**ACY1 Aminoacylase-1 in Sus scrofa**

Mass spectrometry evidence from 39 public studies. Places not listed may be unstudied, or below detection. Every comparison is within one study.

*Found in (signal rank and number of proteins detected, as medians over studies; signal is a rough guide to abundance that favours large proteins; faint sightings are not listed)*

- kidney	no. 23 of 3300 (1 study)
- liver	no. 170 of 3700 (2 studies, 140 to 190)
- right ventricle	no. 240 of 5000 (1 study)
- left ventricle	no. 250 of 5000 (1 study)
- liver	no. 160 of 1500 (1 study)
- left atrium	no. 330 of 5200 (1 study)
- fermented sausage (Sus scrofa with Lactococcus lactis)	no. 210 of 1900 (1 study)
- right atrium	no. 400 of 5200 (1 study)
- jejunum	no. 380 of 3500 (1 study)
- endometrium	no. 500 of 5100 (1 study)
- pancreas	no. 600 of 6500 (2 studies, 350 to 860)
- vocal fold	no. 310 of 1600 (1 study)
- longissimus dorsi muscle	no. 580 of 5100 (1 study)
- pituitary gland	no. 700 of 6400 (1 study)
- heart left ventricle	no. 430 of 2400 (2 studies)
- skeletal muscle	no. 370 of 1800 (4 studies, 280 to 430)
- breast	no. 420 of 2200 (1 study)
- stomach pylorus	no. 510 of 3000 (1 study)
- duodenum	no. 550 of 3500 (1 study)
- artery	no. 430 of 2100 (1 study)
- triceps brachii muscle	no. 320 of 950 (1 study)
- skeletal muscle (thigh)	no. 440 of 1700 (1 study)
- biceps femoris muscle	no. 330 of 910 (1 study)
- skeletal muscle (upper arm)	no. 440 of 1600 (1 study)
- heart	no. 410 of 1400 (1 study)
- stomach fundus	no. 600 of 2400 (1 study)
- cerebral cortex	no. 880 of 4600 (1 study)
- adenohypophysis	no. 700 of 2600 (1 study)
- caudate nucleus	no. 1000 of 5100 (1 study)
- oocytes	no. 610 of 1700 (1 study)
- lung	no. 1000 of 4600 (1 study)
- heart	no. 630 of 1700 (3 studies, 520 to 800)
- glomerulus	no. 600 of 1400 (1 study)
- lung	no. 1100 of 4200 (2 studies, 1100 to 1200)
- lung lower lobe	no. 1100 of 3200 (1 study)
- pancreatic ductal organoids	no. 1800 of 8300 (1 study)
- lung upper lobe	no. 1200 of 2900 (1 study)
- ileum	no. 1500 of 3300 (1 study)
- distal colon	no. 1500 of 3200 (1 study)
- airway leukocytes	no. 1500 of 2400 (1 study)
- granulosa cells	no. 1900 of 3100 (1 study)
- cecum	no. 2200 of 3500 (1 study)
- anterior pituitary cells	no. 3100 of 6400 (1 study)
- WSL cells	no. 2500 of 3600 (1 study)

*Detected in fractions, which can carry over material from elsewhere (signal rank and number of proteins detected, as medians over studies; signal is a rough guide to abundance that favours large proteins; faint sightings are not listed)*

- kidney, cytosol	no. 14 of 1600 (1 study)
- liver, cytosol	no. 91 of 1300 (1 study)
- liver, microsomes	no. 320 of 1800 (1 study)
- liver, microsomes	no. 320 of 1600 (1 study)
- seminal plasma, extracellular vesicles	no. 470 of 1700 (2 studies, 440 to 490)
- artery, decellularized extracellular matrix	no. 700 of 2400 (1 study)

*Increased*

- blood plasma of female Yorkshire pigs depleted of abundant proteins, 36 h into the experiment | abdominal sepsis with early APRV vs sham laparotomy | 4.2× (n=4)
- longissimus dorsi muscle of large-body Lijiang pigs | 6 months vs 0 months old, large-body Lijiang pigs | 3.1× (n=3)
- longissimus dorsi muscle of small-body Lijiang pigs | 6 months vs 0 months old, small-body Lijiang pigs | 2.6× (n=3)
- satellite cells isolated from skeletal muscle of 3-day-old pigs and expanded in culture | differentiated vs proliferating, DMD | quantified only in DMD differentiated (n=4)

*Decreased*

- liver microsomes of Göttingen minipigs | postnatal day 1 vs adult | 1.9× (n=4)
- liver microsomes of Göttingen minipigs | gestational day 108 vs adult | 3× (n=4)
- skeletal muscle of domestic pigs | DMD exon 52 deletion vs wild type, younger than 1 week | 2.1× (n=4)
- skeletal muscle (tibialis cranialis) of 3.5-month-old pigs | Duchenne muscular dystrophy model (DMD exon 52 deletion) vs wild type | 1.8× (n=3)